At1g63610 – Uncharacterized protein, Arabidopsis thaliana [AT1G63610]

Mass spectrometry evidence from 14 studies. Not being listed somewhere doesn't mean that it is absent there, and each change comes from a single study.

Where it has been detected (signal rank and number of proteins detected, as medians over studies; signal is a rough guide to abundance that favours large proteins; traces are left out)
* seedling | rank 2000 of 4700 (5 studies, 1400 to 2800)
* whole plant | rank 2000 of 4500 (4 studies, 1800 to 2400)
* rosette | rank 2200 of 4600 (2 studies)
* leaf epidermis (Arabidopsis thaliana with Fusarium graminearum) | rank 2000 of 3600 (1 study)
* leaf | rank 1800 of 3000 (3 studies, 1300 to 2100)
* leaf epidermis | rank 2400 of 3700 (1 study)

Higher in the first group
* 24 h white light vs 0 h (etiolated) [whole seedlings of Arabidopsis thaliana Col-0 grown 3 days in the dark]: 1.6-fold (n=3)

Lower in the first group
* carbon starvation vs control with carbon, in atg5 knockout [Arabidopsis thaliana plants]: 2.7-fold (n=4)
* nitrogen starvation vs control with nitrogen, in atg5 knockout [Arabidopsis thaliana plants]: 2.2-fold (n=4)
* nitrogen starvation vs control with nitrogen, in atg7 knockout [Arabidopsis thaliana plants]: 1.5-fold (n=4)